== isocitrate dehydrogenase (NP_001157479.1), Sus scrofa ==

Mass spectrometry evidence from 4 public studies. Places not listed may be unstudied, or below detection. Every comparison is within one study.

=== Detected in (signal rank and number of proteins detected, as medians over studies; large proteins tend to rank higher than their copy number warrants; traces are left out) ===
heart — #22 of 1300 (2 studies, 21 to 24)
skeletal muscle — #62 of 1800 (2 studies, 49 to 74)
skeletal muscle (thigh) — #66 of 1700 (1 study)
skeletal muscle (upper arm) — #71 of 1600 (1 study)
biceps femoris muscle — #76 of 910 (1 study)
triceps brachii muscle — #82 of 950 (1 study)
mandibular alveolar bone — #230 of 400 (1 study)
maxillary alveolar bone — #240 of 430 (1 study)
muscle satellite cells — #680 of 2700 (1 study)

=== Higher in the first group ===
differentiated vs proliferating, DMD — satellite cells isolated from skeletal muscle of 3-day-old pigs and expanded in culture — 1.6x (n=4)

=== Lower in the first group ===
DMD exon 52 deletion vs wild type, younger than 1 week — skeletal muscle of domestic pigs — 1.9x (n=4)